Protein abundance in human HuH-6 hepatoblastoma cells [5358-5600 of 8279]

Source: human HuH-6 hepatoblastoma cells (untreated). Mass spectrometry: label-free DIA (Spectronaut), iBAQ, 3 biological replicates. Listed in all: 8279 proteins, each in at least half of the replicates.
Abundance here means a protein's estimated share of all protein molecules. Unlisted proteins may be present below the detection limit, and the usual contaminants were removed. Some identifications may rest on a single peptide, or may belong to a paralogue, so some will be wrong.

SAC3D1 (SAC3 domain-containing protein 1) [A6NKF1]: 3.9 ppm; SYNE1 (Nesprin-1) [Q8NF91]: 3.9 ppm; FBXO6 (F-box only protein 6) [Q9NRD1]: 3.9 ppm; CDYL (Chromodomain Y-like protein) [Q9Y232]: 3.9 ppm; LRRK1 (Leucine-rich repeat serine/threonine-protein kinase 1) [Q38SD2]: 3.9 ppm; MITF (Microphthalmia-associated transcription factor) [O75030]: 3.9 ppm; MICAL2 ([F-actin]-monooxygenase MICAL2) [O94851]: 3.9 ppm; STK38L (Serine/threonine-protein kinase 38-like) [Q9Y2H1]: 3.9 ppm; SEC22A (Vesicle-trafficking protein SEC22a) [Q96IW7]: 3.9 ppm; RASA1 (Ras GTPase-activating protein 1) [P20936]: 3.9 ppm; HSD17B8 ((3R)-3-hydroxyacyl-CoA dehydrogenase) [Q92506]: 3.9 ppm; TBC1D23 (TBC1 domain family member 23) [Q9NUY8]: 3.9 ppm; AFTPH (Aftiphilin) [Q6ULP2]: 3.9 ppm; DNAH8 (Dynein axonemal heavy chain 8) [Q96JB1]: 3.9 ppm; PARP2 (Poly [ADP-ribose] polymerase 2) [Q9UGN5]: 3.9 ppm; UBE2B (Ubiquitin-conjugating enzyme E2 B) [P63146]: 3.9 ppm; CASP4 (Caspase-4) [P49662]: 3.9 ppm; SLMAP (Sarcolemmal membrane-associated protein) [Q14BN4]: 3.9 ppm; POLR2M (DNA-directed RNA polymerase II subunit GRINL1A) [P0CAP2]: 3.9 ppm; UBQLN4 (Ubiquilin-4) [Q9NRR5]: 3.9 ppm; RPUSD2 (Pseudouridylate synthase RPUSD2) [Q8IZ73]: 3.9 ppm; WASF3 (Actin-binding protein WASF3) [Q9UPY6]: 3.9 ppm; PNISR (Arginine/serine-rich protein PNISR) [Q8TF01]: 3.9 ppm.
MIA2 (Melanoma inhibitory activity protein 2) [Q96PC5]: 3.9 ppm; ORC3 (Origin recognition complex subunit 3) [Q9UBD5]: 3.9 ppm; UBAC1 (Ubiquitin-associated domain-containing protein 1) [Q9BSL1]: 3.9 ppm; POLRMT (DNA-directed RNA polymerase, mitochondrial) [O00411]: 3.9 ppm; TLE3 (Transducin-like enhancer protein 3) [Q04726]: 3.8 ppm; SLC35E1 (Solute carrier family 35 member E1) [Q96K37]: 3.8 ppm; SLC25A33 (Solute carrier family 25 member 33) [Q9BSK2]: 3.8 ppm; NSMCE1 (Non-structural maintenance of chromosomes element 1 homolog) [Q8WV22]: 3.8 ppm; TRMT10A (tRNA methyltransferase 10 homolog A) [Q8TBZ6]: 3.8 ppm; CERS6 (Ceramide synthase 6) [Q6ZMG9]: 3.8 ppm; CEP85 (Centrosomal protein of 85 kDa) [Q6P2H3]: 3.8 ppm; COBL (Protein cordon-bleu) [O75128]: 3.8 ppm; ALAS1 (5-aminolevulinate synthase, non-specific, mitochondrial) [P13196]: 3.8 ppm; AKAP13 (A-kinase anchor protein 13) [Q12802]: 3.8 ppm; SMIM1 (Small integral membrane protein 1) [B2RUZ4]: 3.8 ppm; WDCP (WD repeat and coiled-coil-containing protein) [Q9H6R7]: 3.8 ppm; DGCR8 (Microprocessor complex subunit DGCR8) [Q8WYQ5]: 3.8 ppm; PEX11B (Peroxisomal membrane protein 11B) [O96011]: 3.8 ppm; PI4KA (Phosphatidylinositol 4-kinase alpha) [P42356]: 3.8 ppm; C18orf21 (UPF0711 protein C18orf21) [Q32NC0]: 3.8 ppm; TASOR (Protein TASOR) [Q9UK61]: 3.8 ppm; ARHGAP10 (Rho GTPase-activating protein 10) [A1A4S6]: 3.8 ppm; MAN2C1 (Alpha-mannosidase 2C1) [Q9NTJ4]: 3.8 ppm.
LRCH1 (Leucine-rich repeat and calponin homology domain-containing protein 1) [Q9Y2L9]: 3.8 ppm; UNC119 (Protein unc-119 homolog A) [Q13432]: 3.8 ppm; TSEN54 (tRNA-splicing endonuclease subunit Sen54) [Q7Z6J9]: 3.8 ppm; SELENON (Selenoprotein N) [Q9NZV5]: 3.8 ppm; POU6F1 (POU domain, class 6, transcription factor 1) [Q14863]: 3.8 ppm, detected in 2 of 3; BAG1 (BAG family molecular chaperone regulator 1) [Q99933]: 3.8 ppm; CASC3 (Protein CASC3) [O15234]: 3.8 ppm; CCDC167 (Coiled-coil domain-containing protein 167) [Q9P0B6]: 3.8 ppm; WNK2 (Serine/threonine-protein kinase WNK2) [Q9Y3S1]: 3.8 ppm; RB1 (Retinoblastoma-associated protein) [P06400]: 3.8 ppm; NRP2 (Neuropilin-2) [O60462]: 3.8 ppm; USP13 (Ubiquitin carboxyl-terminal hydrolase 13) [Q92995]: 3.8 ppm; PLBD1 (Phospholipase B-like 1) [Q6P4A8]: 3.8 ppm; LRRC8A (Volume-regulated anion channel subunit LRRC8A) [Q8IWT6]: 3.8 ppm; GPR107 (Protein GPR107) [Q5VW38]: 3.8 ppm; ACOX3 (Peroxisomal acyl-coenzyme A oxidase 3) [O15254]: 3.8 ppm; MCM3AP (Germinal-center associated nuclear protein) [O60318]: 3.8 ppm; NGRN (Neugrin) [Q9NPE2]: 3.8 ppm; IQSEC1 (IQ motif and SEC7 domain-containing protein 1) [Q6DN90]: 3.8 ppm; MAP4K3 (Mitogen-activated protein kinase kinase kinase kinase 3) [Q8IVH8]: 3.7 ppm; TADA1 (Transcriptional adapter 1) [Q96BN2]: 3.7 ppm; PRKAB2 (5'-AMP-activated protein kinase subunit beta-2) [O43741]: 3.7 ppm; DUS1L (tRNA-dihydrouridine(16/17) synthase [NAD(P)(+)]-like) [Q6P1R4]: 3.7 ppm.
CALCOCO2 (Calcium-binding and coiled-coil domain-containing protein 2) [Q13137]: 3.7 ppm; LAMB2 (Laminin subunit beta-2) [P55268]: 3.7 ppm; WWC1 (Protein KIBRA) [Q8IX03]: 3.7 ppm; C17orf75 (Protein Njmu-R1) [Q9HAS0]: 3.7 ppm; SMTN (Smoothelin) [P53814]: 3.7 ppm; GET1 (Guided entry of tail-anchored proteins factor 1) [O00258]: 3.7 ppm; RALGPS2 (Ras-specific guanine nucleotide-releasing factor RalGPS2) [Q86X27]: 3.7 ppm; SOX9 (Transcription factor SOX-9) [P48436]: 3.7 ppm; HIC2 (Hypermethylated in cancer 2 protein) [Q96JB3]: 3.7 ppm; ASAP1 (Arf-GAP with SH3 domain, ANK repeat and PH domain-containing protein 1) [Q9ULH1]: 3.7 ppm; C5orf22 (UPF0489 protein C5orf22) [Q49AR2]: 3.7 ppm; KDF1 (Keratinocyte differentiation factor 1) [Q8NAX2]: 3.7 ppm; PAPOLG (Poly(A) polymerase gamma) [Q9BWT3]: 3.7 ppm; AKT1 (RAC-alpha serine/threonine-protein kinase) [P31749]: 3.7 ppm; MYO5A (Unconventional myosin-Va) [Q9Y4I1]: 3.7 ppm; DGLUCY (D-glutamate cyclase, mitochondrial) [Q7Z3D6]: 3.7 ppm; TNPO2 (Transportin-2) [O14787]: 3.7 ppm; VTI1A (Vesicle transport through interaction with t-SNAREs homolog 1A) [Q96AJ9]: 3.7 ppm; OPTN (Optineurin) [Q96CV9]: 3.7 ppm; JTB (Protein JTB) [O76095]: 3.7 ppm; STAT5A (Signal transducer and activator of transcription 5A) [P42229]: 3.7 ppm; DNAJC25 (DnaJ homolog subfamily C member 25) [Q9H1X3]: 3.7 ppm; AKIRIN2 (Akirin-2) [Q53H80]: 3.7 ppm.
MAP4K5 (Mitogen-activated protein kinase kinase kinase kinase 5) [Q9Y4K4]: 3.7 ppm; STXBP1 (Syntaxin-binding protein 1) [P61764]: 3.7 ppm; SLC33A1 (Acetyl-coenzyme A transporter 1) [O00400]: 3.7 ppm; TAPBP (Tapasin) [O15533]: 3.7 ppm; DZIP1 (Cilium assembly protein DZIP1) [Q86YF9]: 3.7 ppm; ABITRAM (Protein Abitram) [Q9NX38]: 3.7 ppm; ELAVL2 (ELAV-like protein 2) [Q12926]: 3.7 ppm; ME3 (NADP-dependent malic enzyme, mitochondrial) [Q16798]: 3.7 ppm; ZCCHC9 (Zinc finger CCHC domain-containing protein 9) [Q8N567]: 3.7 ppm; COG5 (Conserved oligomeric Golgi complex subunit 5) [Q9UP83]: 3.7 ppm; JADE3 (Protein Jade-3) [Q92613]: 3.7 ppm; INTS8 (Integrator complex subunit 8) [Q75QN2]: 3.7 ppm; UBTD1 (Ubiquitin domain-containing protein 1) [Q9HAC8]: 3.7 ppm; ITGA9 (Integrin alpha-9) [Q13797]: 3.7 ppm; AGA (N(4)-(beta-N-acetylglucosaminyl)-L-asparaginase) [P20933]: 3.7 ppm; ANKS1A (Ankyrin repeat and SAM domain-containing protein 1A) [Q92625]: 3.7 ppm; CCNDBP1 (Cyclin-D1-binding protein 1) [O95273]: 3.6 ppm; FAM169A (Soluble lamin-associated protein of 75 kDa) [Q9Y6X4]: 3.6 ppm; CTDSPL2 (CTD small phosphatase-like protein 2) [Q05D32]: 3.6 ppm; FBXL15 (F-box/LRR-repeat protein 15) [Q9H469]: 3.6 ppm; TRIM47 (E3 ubiquitin-protein ligase TRIM47) [Q96LD4]: 3.6 ppm; TBXT (T-box transcription factor T) [O15178]: 3.6 ppm; BRAF (Serine/threonine-protein kinase B-raf) [P15056]: 3.6 ppm.
CDK8 (Cyclin-dependent kinase 8) [P49336]: 3.6 ppm; SELENOO (Protein adenylyltransferase SelO, mitochondrial) [Q9BVL4]: 3.6 ppm; LRATD2 (Protein LRATD2) [Q96KN1]: 3.6 ppm; ARF1 (ADP-ribosylation factor 1) [P84077]: 3.6 ppm; OIP5 (Protein Mis18-beta) [O43482]: 3.6 ppm; NFXL1 (NF-X1-type zinc finger protein NFXL1) [Q6ZNB6]: 3.6 ppm; ACAD10 (Acyl-CoA dehydrogenase family member 10) [Q6JQN1]: 3.6 ppm; MSH3 (DNA mismatch repair protein Msh3) [P20585]: 3.6 ppm; DUSP14 (Dual specificity protein phosphatase 14) [O95147]: 3.6 ppm; SDHAF2 (Succinate dehydrogenase assembly factor 2, mitochondrial) [Q9NX18]: 3.6 ppm; OAS3 (2'-5'-oligoadenylate synthase 3) [Q9Y6K5]: 3.6 ppm; KAT8 (Histone acetyltransferase KAT8) [Q9H7Z6]: 3.6 ppm; CDK13 (Cyclin-dependent kinase 13) [Q14004]: 3.6 ppm; RIPK4 (Receptor-interacting serine/threonine-protein kinase 4) [P57078]: 3.6 ppm; RNASET2 (Ribonuclease T2) [O00584]: 3.6 ppm; PSMC3IP (Homologous-pairing protein 2 homolog) [Q9P2W1]: 3.6 ppm; EML2 (Echinoderm microtubule-associated protein-like 2) [O95834]: 3.6 ppm; TBC1D10A (TBC1 domain family member 10A) [Q9BXI6]: 3.6 ppm; KIRREL1 (Kin of IRRE-like protein 1) [Q96J84]: 3.6 ppm; RNF213 (E3 ubiquitin-protein ligase RNF213) [Q63HN8]: 3.6 ppm; UCK1 (Uridine-cytidine kinase 1) [Q9HA47]: 3.6 ppm; PARP12 (Protein mono-ADP-ribosyltransferase PARP12) [Q9H0J9]: 3.6 ppm; VIRMA (Protein virilizer homolog) [Q69YN4]: 3.6 ppm.
AFF4 (AF4/FMR2 family member 4) [Q9UHB7]: 3.6 ppm; SAPCD2 (Suppressor APC domain-containing protein 2) [Q86UD0]: 3.6 ppm; HNRNPCL1 (Heterogeneous nuclear ribonucleoprotein C-like 1) [O60812]: 3.6 ppm; VPS50 (Syndetin) [Q96JG6]: 3.6 ppm; CEP170B (Centrosomal protein of 170 kDa protein B) [Q9Y4F5]: 3.6 ppm; PARP9 (Protein mono-ADP-ribosyltransferase PARP9) [Q8IXQ6]: 3.6 ppm; OTUD3 (OTU domain-containing protein 3) [Q5T2D3]: 3.6 ppm; MMADHC (Cobalamin trafficking protein CblD) [Q9H3L0]: 3.6 ppm; TM7SF2 (Delta(14)-sterol reductase TM7SF2) [O76062]: 3.6 ppm; MUL1 (Mitochondrial ubiquitin ligase activator of NFKB 1) [Q969V5]: 3.6 ppm; VIPAS39 (Spermatogenesis-defective protein 39 homolog) [Q9H9C1]: 3.6 ppm; ETNPPL (Ethanolamine-phosphate phospho-lyase) [Q8TBG4]: 3.6 ppm; FOXP1 (Forkhead box protein P1) [Q9H334]: 3.6 ppm; ZBED1 (E3 SUMO-protein ligase ZBED1) [O96006]: 3.6 ppm; GPSM1 (G-protein-signaling modulator 1) [Q86YR5]: 3.6 ppm; MYORG (Myogenesis-regulating glycosidase) [Q6NSJ0]: 3.5 ppm; CDT1 (DNA replication factor Cdt1) [Q9H211]: 3.5 ppm; NIPBL (Nipped-B-like protein) [Q6KC79]: 3.5 ppm; FPGS (Folylpolyglutamate synthase, mitochondrial) [Q05932]: 3.5 ppm; MED31 (Mediator of RNA polymerase II transcription subunit 31) [Q9Y3C7]: 3.5 ppm; ATAD2B (ATPase family AAA domain-containing protein 2B) [Q9ULI0]: 3.5 ppm; SSBP2 (Single-stranded DNA-binding protein 2) [P81877]: 3.5 ppm; GULP1 (PTB domain-containing engulfment adapter protein 1) [Q9UBP9]: 3.5 ppm.
ACP6 (Lysophosphatidic acid phosphatase type 6) [Q9NPH0]: 3.5 ppm; CDIP1 (Cell death-inducing p53-target protein 1) [Q9H305]: 3.5 ppm; METTL2B (tRNA N(3)-cytidine methyltransferase METTL2B) [Q6P1Q9]: 3.5 ppm; ELL (RNA polymerase II elongation factor ELL) [P55199]: 3.5 ppm; TAOK3 (Serine/threonine-protein kinase TAO3) [Q9H2K8]: 3.5 ppm; MIEN1 (Migration and invasion enhancer 1) [Q9BRT3]: 3.5 ppm; PGAM2 (Phosphoglycerate mutase 2) [P15259]: 3.5 ppm; NCKAP1L (Nck-associated protein 1-like) [P55160]: 3.5 ppm; IFITM3 (Interferon-induced transmembrane protein 3) [Q01628]: 3.5 ppm; DNMBP (Dynamin-binding protein) [Q6XZF7]: 3.5 ppm; TM7SF3 (Transmembrane 7 superfamily member 3) [Q9NS93]: 3.5 ppm; SLC38A3 (Sodium-coupled neutral amino acid transporter 3) [Q99624]: 3.5 ppm; JAG1 (Protein jagged-1) [P78504]: 3.5 ppm; GTF2H4 (General transcription factor IIH subunit 4) [Q92759]: 3.5 ppm; XYLB (Xylulose kinase) [O75191]: 3.5 ppm; SUMO3 (Small ubiquitin-related modifier 3) [P55854]: 3.5 ppm; SLC7A6OS (Probable RNA polymerase II nuclear localization protein SLC7A6OS) [Q96CW6]: 3.5 ppm; SIK3 (Serine/threonine-protein kinase SIK3) [Q9Y2K2]: 3.5 ppm; INTS7 (Integrator complex subunit 7) [Q9NVH2]: 3.5 ppm; INTS9 (Integrator complex subunit 9) [Q9NV88]: 3.5 ppm; NCAPH2 (Condensin-2 complex subunit H2) [Q6IBW4]: 3.5 ppm; PPP1R12C (Protein phosphatase 1 regulatory subunit 12C) [Q9BZL4]: 3.5 ppm; VPS13A (Intermembrane lipid transfer protein VPS13A) [Q96RL7]: 3.5 ppm.
COQ9 (Ubiquinone biosynthesis protein COQ9, mitochondrial) [O75208]: 3.5 ppm; MCEE (Methylmalonyl-CoA epimerase, mitochondrial) [Q96PE7]: 3.4 ppm; BHMT2 (S-methylmethionine--homocysteine S-methyltransferase BHMT2) [Q9H2M3]: 3.4 ppm; SAP30 (Histone deacetylase complex subunit SAP30) [O75446]: 3.4 ppm; TRIO (Triple functional domain protein) [O75962]: 3.4 ppm; CHST3 (Carbohydrate sulfotransferase 3) [Q7LGC8]: 3.4 ppm; RAI1 (Retinoic acid-induced protein 1) [Q7Z5J4]: 3.4 ppm; PLXND1 (Plexin-D1) [Q9Y4D7]: 3.4 ppm; SMG7 (Nonsense-mediated mRNA decay factor SMG7) [Q92540]: 3.4 ppm; CA13 (Carbonic anhydrase 13) [Q8N1Q1]: 3.4 ppm; ZMYM4 (Zinc finger MYM-type protein 4) [Q5VZL5]: 3.4 ppm; FBXL6 (F-box/LRR-repeat protein 6) [Q8N531]: 3.4 ppm; ANAPC4 (Anaphase-promoting complex subunit 4) [Q9UJX5]: 3.4 ppm; RPTOR (Regulatory-associated protein of mTOR) [Q8N122]: 3.4 ppm; TBC1D10B (TBC1 domain family member 10B) [Q4KMP7]: 3.4 ppm; R3HCC1L (Coiled-coil domain-containing protein R3HCC1L) [Q7Z5L2]: 3.4 ppm; CCNY (Cyclin-Y) [Q8ND76]: 3.4 ppm; PRODH (Proline dehydrogenase 1, mitochondrial) [O43272]: 3.4 ppm; SCRN3 (Secernin-3) [Q0VDG4]: 3.4 ppm; CHTF8 (Chromosome transmission fidelity protein 8 homolog) [P0CG13]: 3.4 ppm; EIF5A2 (Eukaryotic translation initiation factor 5A-2) [Q9GZV4]: 3.4 ppm; MTARC1 (Mitochondrial amidoxime-reducing component 1) [Q5VT66]: 3.4 ppm; DCAF6 (DDB1- and CUL4-associated factor 6) [Q58WW2]: 3.4 ppm.
COMMD7 (COMM domain-containing protein 7) [Q86VX2]: 3.4 ppm; KITLG (Kit ligand) [P21583]: 3.4 ppm; CRYM (Ketimine reductase mu-crystallin) [Q14894]: 3.4 ppm; TMPRSS9 (Transmembrane protease serine 9) [Q7Z410]: 3.4 ppm; SCFD2 (Sec1 family domain-containing protein 2) [Q8WU76]: 3.4 ppm; CSNK1G3 (Casein kinase I isoform gamma-3) [Q9Y6M4]: 3.4 ppm; HEATR5B (HEAT repeat-containing protein 5B) [Q9P2D3]: 3.4 ppm; NCOR1 (Nuclear receptor corepressor 1) [O75376]: 3.4 ppm; BCL2L2 (Bcl-2-like protein 2) [Q92843]: 3.4 ppm; NUSAP1 (Nucleolar and spindle-associated protein 1) [Q9BXS6]: 3.4 ppm; RNASEH1 (Ribonuclease H1) [O60930]: 3.4 ppm; CERS5 (Ceramide synthase 5) [Q8N5B7]: 3.4 ppm; MAPK10 (Mitogen-activated protein kinase 10) [P53779]: 3.4 ppm; PGM5 (Phosphoglucomutase-like protein 5) [Q15124]: 3.4 ppm; ALPI (Intestinal-type alkaline phosphatase) [P09923]: 3.4 ppm; AGPAT5 (1-acyl-sn-glycerol-3-phosphate acyltransferase epsilon) [Q9NUQ2]: 3.4 ppm; CDC7 (Cell division cycle 7-related protein kinase) [O00311]: 3.4 ppm; TOP3A (DNA topoisomerase 3-alpha) [Q13472]: 3.4 ppm; GPAT4 (Glycerol-3-phosphate acyltransferase 4) [Q86UL3]: 3.4 ppm; TMEM35B (Transmembrane protein 35B) [Q8NCS4]: 3.4 ppm; TDP1 (Tyrosyl-DNA phosphodiesterase 1) [Q9NUW8]: 3.3 ppm; ZNF511 (Zinc finger protein 511) [Q8NB15]: 3.3 ppm; PUS10 (tRNA pseudouridine synthase Pus10) [Q3MIT2]: 3.3 ppm.
CHD7 (Chromodomain-helicase-DNA-binding protein 7) [Q9P2D1]: 3.3 ppm; IVNS1ABP (Influenza virus NS1A-binding protein) [Q9Y6Y0]: 3.3 ppm; TRPT1 (tRNA 2'-phosphotransferase 1) [Q86TN4]: 3.3 ppm; AMOTL2 (Angiomotin-like protein 2) [Q9Y2J4]: 3.3 ppm; CAMK1D (Calcium/calmodulin-dependent protein kinase type 1D) [Q8IU85]: 3.3 ppm; HEPH (Hephaestin) [Q9BQS7]: 3.3 ppm; ACTN3 (Alpha-actinin-3) [Q08043]: 3.3 ppm; SLC25A19 (Mitochondrial thiamine pyrophosphate carrier) [Q9HC21]: 3.3 ppm; FRAS1 (Extracellular matrix organizing protein FRAS1) [Q86XX4]: 3.3 ppm; CD7 (T-cell antigen CD7) [P09564]: 3.3 ppm; ARAF (Serine/threonine-protein kinase A-Raf) [P10398]: 3.3 ppm; TASP1 (Threonine aspartase 1) [Q9H6P5]: 3.3 ppm; KNTC1 (Kinetochore-associated protein 1) [P50748]: 3.3 ppm.